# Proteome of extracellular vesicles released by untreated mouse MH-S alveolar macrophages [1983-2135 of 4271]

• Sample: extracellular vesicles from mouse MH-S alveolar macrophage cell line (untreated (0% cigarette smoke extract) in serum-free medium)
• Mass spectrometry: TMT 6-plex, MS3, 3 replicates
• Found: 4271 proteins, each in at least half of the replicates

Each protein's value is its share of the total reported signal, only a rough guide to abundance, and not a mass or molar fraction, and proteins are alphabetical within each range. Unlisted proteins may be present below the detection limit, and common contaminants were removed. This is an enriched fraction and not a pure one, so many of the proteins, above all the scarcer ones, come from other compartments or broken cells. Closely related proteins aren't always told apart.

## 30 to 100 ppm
• 4632419I22Rik (4632419I22Rik protein) [Q6NXM5]
• Abcg1 (ATP-binding cassette sub-family G member 1) [Q64343] — annotated in: endoplasmic reticulum and Golgi
• Abhd14b (Protein ABHD14B) [A0A087WPF8]
• Acsl1 (Long-chain-fatty-acid--CoA ligase 1) [D3Z041]
• Adnp (Activity-dependent neuroprotector homeobox protein) [Q9Z103] — annotated in: nucleus and chromosome
• Agfg1 (Arf-GAP domain and FG repeat-containing protein 1) [A0A087WNV1]
• Ak3 (GTP:AMP phosphotransferase AK3, mitochondrial) [Q9D8W6]
• Akap9 (A-kinase anchor protein 9) [Q70FJ1] — annotated in: Golgi and cytoplasm
• Anapc1 (Anaphase-promoting complex subunit 1) [P53995]
• Ankrd17 (Ankyrin repeat domain-containing protein 17) [E9Q804]
• Arf4 (ADP-ribosylation factor 4) [P61750] — annotated in: Golgi and membrane
• Arhgap10 (Rho GTPase-activating protein 10) [Q6Y5D8] — annotated in: cytoplasm and perinuclear region
• ARHGAP18 (ARHGAP18) [A0A2X0SYS9]
• Arhgef6 (Rho guanine nucleotide exchange factor 6) [Q8K4I3] — annotated in: cell projection and lamellipodium
• Armh3 (Armadillo-like helical domain-containing protein 3) [Q6PD19] — annotated in: Golgi and cytoplasm
• Atg3 (Ubiquitin-like-conjugating enzyme ATG3) [Q9CPX6] — annotated in: cytoplasm
• Atp6v0d2 (V-type proton ATPase subunit d 2) [Q80SY3]
• Bax (Apoptosis regulator BAX) [A0A1B0GS13]
• BC005624 (Splicing factor C9orf78 homolog) [Q3TQI7] — annotated in: nucleus and chromosome
• Bles03 (UPF0696 protein C11orf68 homolog) [Q8VD62]
• Brd4 (Bromodomain-containing protein 4) [Q9ESU6] — annotated in: nucleus and chromosome
• C2cd5 (C2 domain-containing protein 5) [Q7TPS5] — annotated in: cytoplasmic vesicle membrane and cytoplasm
• Casp9 (Uncharacterized protein) [Q8C3Q0]
• Cc2d1a (Coiled-coil and C2 domain-containing protein 1A) [Q8K1A6] — annotated in: cytoplasm and nucleus
• Cd151 (CD151 antigen) [O35566] — annotated in: cell membrane
• Cep170 (Centrosomal protein of 170 kDa) [Q6A065] — annotated in: cytoplasm and cytoskeleton
• Chkb (Choline/ethanolamine kinase) [O55229]
• Chm (Rab proteins geranylgeranyltransferase component A 1) [Q9QXG2] — annotated in: cytoplasm and cytosol
• Cip2a (Protein CIP2A) [D3Z7B5]
• Clec12a (C-type lectin domain family 12 member A) [Q504P2] — annotated in: cell membrane
• Commd1 (Uncharacterized protein) [Q3UGT3]
• Commd3 (COMM domain-containing protein 3) [Q63829] — annotated in: cytoplasm and nucleus
• Commd6 (COMM domain containing 6) [B7ZNP2]
• Cpd (Carboxypeptidase D) [O89001] — annotated in: cell membrane
• Cstf1 (Cleavage stimulation factor subunit 1) [Q99LC2] — annotated in: nucleus
• D8Ertd738e (Leydig cell tumor 10 kDa protein homolog) [Q8R1F0]
• Dctn6 (Dynactin subunit 6) [Q9WUB4] — annotated in: cytoplasm and cytoskeleton
• Ddi2 (Protein DDI1 homolog 2) [A2ADY9] — annotated in: cytoplasm and cytosol
• Ddx27 (Probable ATP-dependent RNA helicase DDX27) [Q921N6] — annotated in: nucleus and nucleolus
• Dsp (Desmoplakin) [E9Q557] — annotated in: cell junction and desmosome
• Edc4 (Enhancer of mRNA decapping 4, isoform CRA_b) [G5E896]
• Efl1 (Elongation factor-like GTPase 1) [Q8C0D5]
• Eif1ad (Probable RNA-binding protein EIF1AD) [Q3THJ3] — annotated in: nucleus
• Eif2b2 (Translation initiation factor eIF2B subunit beta) [Q99LD9] — annotated in: cytoplasm and cytosol
• Eif4h (MKIAA0038 protein) [Q80U88]
• Eloa (Elongin-A) [Q8CB77] — annotated in: nucleus
• Emg1 (EMG1 nucleolar protein homolog (S. cerevisiae), isoform CRA_a) [Q542P8]
• Eml2 (Echinoderm microtubule-associated protein-like 2) [Q7TNG5] — annotated in: cytoplasm and cytoskeleton
• Eml4 (Echinoderm microtubule-associated protein-like 4) [F8WJ93]
• Epb4.1 (Protein 4.1) [A2A841]
• Epha2 (Ephrin type-A receptor 2) [Q03145] — annotated in: cell membrane and cell projection
• Erap1 (Endoplasmic reticulum aminopeptidase 1) [Q9EQH2] — annotated in: endoplasmic reticulum
• Erp44 (Uncharacterized protein) [Q3URM4]
• Esf1 (ESF1, nucleolar pre-rRNA processing protein, homolog (S. cerevisiae)) [A2APY6]
• Evi2a (Protein EVI2A) [P20934] — annotated in: membrane
• Fam234a (Protein FAM234A) [Q8C0Z1] — annotated in: membrane
• Fau (Ubiquitin-like FUBI-ribosomal protein eS30 fusion protein) [P62862] — annotated in: nucleus and cytoplasm
• Fhl3 (Four and a half LIM domains protein 3) [Q9R059] — annotated in: nucleus and cytoplasm
• Flad1 (FAD synthase) [Q8R123] — annotated in: cytoplasm
• Fmnl2 (Formin-like protein 2) [F8VPR2]
• Fubp3 (Far upstream element (FUSE)-binding protein 3) [A2AJ72]
• Gaa (Lysosomal alpha-glucosidase) [P70699] — annotated in: lysosome
• Gigyf2 (GRB10-interacting GYF protein 2) [G3UYG6]
• Glud1 (Glutamate dehydrogenase 1, mitochondrial) [P26443] — annotated in: mitochondrion and endoplasmic reticulum
• Gmppa (Uncharacterized protein) [Q3UNC0]
• Gmpr2 (GMP reductase 2) [Q99L27]
• Gng2 (Guanine nucleotide-binding protein G(I)/G(S)/G(O) subunit gamma-2) [P63213] — annotated in: cell membrane
• Gorasp2 (Golgi reassembly-stacking protein 2) [Q99JX3] — annotated in: Golgi and endoplasmic reticulum
• Grcc10 (Protein C10) [O35127] — annotated in: cytoplasm
• Grhpr (Glyoxylate reductase/hydroxypyruvate reductase) [Q91Z53]
• Gtpbp4 (GTP-binding protein 4) [Q99ME9] — annotated in: nucleus and nucleolus
• Hmgb3 (High mobility group box 3) [Q544R9]
• Hmgcs1 (Hydroxymethylglutaryl-CoA synthase, cytoplasmic) [Q8JZK9] — annotated in: cytoplasm
• Hras (GTPase HRas) [Q61411] — annotated in: cell membrane and Golgi
• Hyi (Putative hydroxypyruvate isomerase) [Q8R1F5]
• Idh3g (Isocitrate dehydrogenase) [Q3TGZ3]
• Ik (Protein Red) [Q9Z1M8] — annotated in: nucleus and nucleoplasm
• Ilk (Scaffold protein ILK) [O55222] — annotated in: cell junction and focal adhesion
• Ints3 (Integrator complex subunit 3) [A0A0G2JFJ6]
• Isoc1 (Isochorismatase domain-containing protein 1) [Q91V64]
• Ivd (Isovaleryl-CoA dehydrogenase, mitochondrial) [Q9JHI5] — annotated in: mitochondrion
• Lancl2 (LanC-like protein 2) [F6RJV6]
• Lcp2 (Uncharacterized protein) [Q3U5Y3]
• Leo1 (RNA polymerase-associated protein LEO1) [Q5XJE5] — annotated in: nucleus
• Lrba (Lipopolysaccharide-responsive and beige-like anchor protein) [E9Q3Y4]
• Mapre2 (Microtubule-associated protein RP/EB family member 2) [D3YYK8]
• Mdn1 (Midasin) [J3QMC5]
• Mri1 (Methylthioribose-1-phosphate isomerase) [Q9CQT1] — annotated in: cytoplasm and nucleus
• Mtm1 (Myotubularin) [Q9Z2C5] — annotated in: cytoplasm and cell membrane
• Nae1 (NEDD8-activating enzyme E1 regulatory subunit) [Q3UK27]
• Ncf4 (p40phox) [B6DT57]
• Necap1 (NECAP endocytosis associated 1) [Q0VB06]
• Nfkb1 (Nuclear factor NF-kappa-B p105 subunit) [P25799] — annotated in: cytoplasm and nucleus
• Nob1 (RNA-binding protein NOB1) [Q148S3]
• Npm3 (Uncharacterized protein) [Q3TAH3]
• Nufip2 (FMR1-interacting protein NUFIP2) [Q5F2E7] — annotated in: nucleus and cytoplasm
• Nup214 (Nuclear pore complex protein Nup214) [Q80U93] — annotated in: nucleus and nuclear pore complex
• P4ha1 (Uncharacterized protein) [Q3TN84]
• Paf1 (RNA polymerase II-associated factor 1 homolog) [Q8K2T8] — annotated in: nucleus
• Pald1 (cDNA sequence X99384) [B7ZMW5]
• Pf4 (C-X-C motif chemokine) [Q6P8R3]
• Pik3r4 (Phosphoinositide 3-kinase regulatory subunit 4) [Q8VD65] — annotated in: late endosome and cytoplasmic vesicle
• Pip4k2b (Phosphatidylinositol 5-phosphate 4-kinase type-2 beta) [Q80XI4] — annotated in: endoplasmic reticulum and cell membrane
• Pitrm1 (Presequence protease, mitochondrial) [Q8K411] — annotated in: mitochondrion
• Plxnd1 (Plexin-D1) [Q3UH93] — annotated in: cell membrane and cell projection
• Pole3 (DNA polymerase epsilon subunit 3) [A0A0R4J091]
• Ppp1r2 (Protein phosphatase inhibitor 2) [Q9DCL8]
• Psme3ip1 (PSME3-interacting protein) [Q91WE2] — annotated in: nucleus
• Psmf1 (Proteasome (Prosome, macropain) inhibitor subunit 1) [A2AU35]
• Pym1 (Partner of Y14 and mago) [Q8CHP5] — annotated in: cytoplasm and nucleus
• Rab13 (Ras-related protein Rab-13) [Q9DD03] — annotated in: cell membrane and cytoplasmic vesicle membrane
• Rab3gap2 (Rab3 GTPase-activating protein non-catalytic subunit) [A0A0A6YWM5]
• Rab4b (RAB4B, member RAS oncogene family) [Q4V9W8]
• Rassf4 (Ras association domain-containing protein 4) [Q8CB96]
• Rbm12 (RNA-binding protein 12) [Q8R4X3] — annotated in: nucleus
• Rbm27 (RNA-binding protein 27) [Q5SFM8] — annotated in: cytoplasm and nucleus
• Rbm3 (RNA-binding protein 3) [O89086] — annotated in: nucleus and cytoplasm
• Rbm34 (RNA-binding protein 34) [Q8C5L7] — annotated in: nucleus and nucleolus
• Rell1 (RELT-like protein 1) [Q8K2J7] — annotated in: cell membrane
• Rfc3 (Uncharacterized protein) [Q8BY26]
• Rhod (Ras homolog gene family, member D, isoform CRA_b) [G3X9Y4]
• Rpl14 (Large ribosomal subunit protein eL14) [Q9CR57] — annotated in: cytoplasm
• Rufy1 (RUN and FYVE domain-containing protein 1) [Q8BIJ7] — annotated in: early endosome membrane
• S100a1 (Protein S100) [Q9JL08]
• Sdhb (Succinate dehydrogenase [ubiquinone] iron-sulfur subunit, mitochondrial) [Q9CQA3] — annotated in: mitochondrion
• Slc30a1 (Proton-coupled zinc antiporter SLC30A1) [Q60738] — annotated in: cell membrane and basolateral cell membrane
• Smarce1 (SWI/SNF-related matrix-associated actin-dependent regulator of chromatin subfamily E member 1) [O54941] — annotated in: nucleus
• Smn1 (Uncharacterized protein) [Q3UMN7]
• Snx12 (Sorting nexin-12) [O70493] — annotated in: membrane
• Speg (Striated muscle-specific serine/threonine-protein kinase) [A0A087WSE3]
• Sqstm1 (Sequestosome-1) [Q64337] — annotated in: cytoplasmic vesicle and autophagosome
• Srpk2 (SRSF protein kinase 2) [A0A0R4J124]
• Srpra (Signal recognition particle receptor subunit alpha) [Q9DBG7] — annotated in: endoplasmic reticulum
• Srsf9 (Serine/arginine-rich splicing factor 9) [Q9D0B0] — annotated in: nucleus
• Stard5 (StAR-related lipid transfer protein 5) [Q9EPQ7]
• Stat2 (Signal transducer and activator of transcription) [Q3UDU1]
• Stxbp5 (Syntaxin-binding protein 5) [D3Z079]
• Tfg (TFG protein) [Q9Z1A1]
• Thoc5 (THO complex subunit 5 homolog) [Q8BKT7] — annotated in: nucleus and cytoplasm
• Tmem154 (Transmembrane protein 154) [Q8C4Q9] — annotated in: membrane
• Tom1 (Target of Myb protein 1) [Q3UDC3]
• Tomm70 (Mitochondrial import receptor subunit TOM70) [Q9CZW5] — annotated in: mitochondrion
• Tpp1 (Uncharacterized protein) [Q3TDY6]
• Trip13 (Pachytene checkpoint protein 2 homolog) [Q3UA06]
• Trir (Telomerase RNA component interacting RNase) [Q9D735]
• Tsg101 (Tumor susceptibility gene 101 protein) [Q61187] — annotated in: cytoplasm and early endosome membrane
• Tubg1 (Tubulin gamma-1 chain) [P83887] — annotated in: cytoplasm and cytoskeleton
• Txndc9 (Thioredoxin domain-containing protein 9) [Q9CQ79] — annotated in: cytoplasm and nucleus
• Uba52 (MCG23116, isoform CRA_a) [Q5M9K3]
• Usp10 (Ubiquitin carboxyl-terminal hydrolase 10) [P52479] — annotated in: cytoplasm and nucleus
• Vps50 (Syndetin) [Q8CI71] — annotated in: recycling endosome and membrane
• Xpot (Exportin-T) [A0A1W2P7Q6]
• Zcchc8 (Zinc finger CCHC domain-containing protein 8) [Q9CYA6] — annotated in: nucleus and nucleoplasm